== TRPC4 – Short transient receptor potential channel 4 in Homo sapiens ==

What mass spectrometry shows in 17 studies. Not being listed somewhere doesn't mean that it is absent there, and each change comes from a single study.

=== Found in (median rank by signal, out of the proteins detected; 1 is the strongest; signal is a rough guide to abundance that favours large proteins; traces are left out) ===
• HEK293T cells  no. 4200 of 7400 (1 study)
• mobilized peripheral blood CD34+ cells  no. 4600 of 8300 (1 study)
• IMR-90 cells  no. 4800 of 8100 (1 study)
• KM12 cells  no. 4400 of 6700 (1 study)
• fibroblasts (Homo sapiens with Murine respirovirus)  no. 5100 of 7300 (1 study)
• embryoid bodies  no. 6000 of 9000 (1 study)

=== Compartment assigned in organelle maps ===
• nucleus (UniProt gives cell membrane)  NCI-H727 cells
• nucleoplasm (UniProt gives cell membrane)  HEK293 cells

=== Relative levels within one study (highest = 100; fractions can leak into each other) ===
• haematopoietic and lymphoid cancer cell lines 100, biliary tract cancer cell lines 60, pleura cancer cell lines 56, ovary cancer cell lines 46, down to bone cancer cell lines 14

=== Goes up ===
• human 1BR3-hTERT immortalized fibroblasts | 6 Gy irradiation (48 h) vs untreated, in PBRM1 knockout cells | 1.4× (n=2)
• embryoid bodies differentiated from human H9 embryonic stem cells vs human H9 embryonic stem cells | embryoid body differentiation vs undifferentiated stem cells | 1.7× (n=3)
• embryoid bodies differentiated from human HS980 embryonic stem cells vs human HS980 embryonic stem cells | embryoid body differentiation vs undifferentiated stem cells | 4.1× (n=3)
• human HMC3 microglial cells | Torin2 (24 h) vs DMSO | 2.3× (n=3)
• proliferative early-passage human IMR90 lung fibroblasts | DMAG-17 (3 days) vs untreated | 2.1× (n=3)
• decellularized extracellular matrix deposited by iPSC-derived cardiac fibroblasts | pro-fibrotic conditions (no bFGF, higher seeding density) vs control (bFGF) | 5.1× (n=3)
• human induced pluripotent stem cells differentiated into keratinocytes in culture | day 17 of differentiation vs day 0 | 5.1× (n=5)
• human KM-12 colorectal cancer cells | 100 nM CG-428 (2 h) vs DMSO | 1.9× (n=3)

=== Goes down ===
• human HFFF-TERT telomerase-immortalised foreskin fibroblasts | MVA infection (4 h) vs mock-infected | 2.3× (n=2)
• human HFFF-TERT telomerase-immortalised foreskin fibroblasts | MVA infection (8 h) vs mock-infected | 2.2× (n=2)
• human HFFF-TERT telomerase-immortalised foreskin fibroblasts | MVA infection (12 h) vs mock-infected | 2× (n=2)
• human HFFF-TERT telomerase-immortalised foreskin fibroblasts | MVA infection (18 h) vs mock-infected | 1.6× (n=2)
• proliferative early-passage human IMR90 lung fibroblasts | serum starvation (0.01% FBS, 1 day) vs complete medium | quantified only in untreated (n=3)
• human induced pluripotent stem cells differentiated into keratinocytes in culture | passage 0 vs day 17 of differentiation | quantified only in Day 17 (n=5)
• human OVCAR-8 ovarian cancer cells | ATG9A knockout vs sgGAL4 control | 1.9× (n=3)

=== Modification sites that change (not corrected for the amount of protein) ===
• S781 phosphorylation (Q9UBN4): human pluripotent stem cells differentiating into cerebral organoids | 4 days vs 0 min of differentiation | 1.8× lower (n=4)
• S781 phosphorylation (Q9UBN4): human pluripotent stem cells differentiating into cerebral organoids | 8 days vs 0 min of differentiation | 2.7× lower (n=4)
• T675 phosphorylation (Q9UBN4): human skin-derived mast cells cultured from skin | SCF (8 min) vs untreated | 10× lower (n=3)
• T675 phosphorylation (Q9UBN4): human skin-derived mast cells cultured from skin | SCF (30 min) vs untreated | 13× lower (n=3)
• T675 phosphorylation (Q9UBN4): human skin-derived mast cells cultured from foreskin tissue | SCF (8 min) vs untreated | 10× lower (n=3)
• T675 phosphorylation (Q9UBN4): human skin-derived mast cells cultured from foreskin tissue | SCF (30 min) vs untreated | 13× lower (n=3)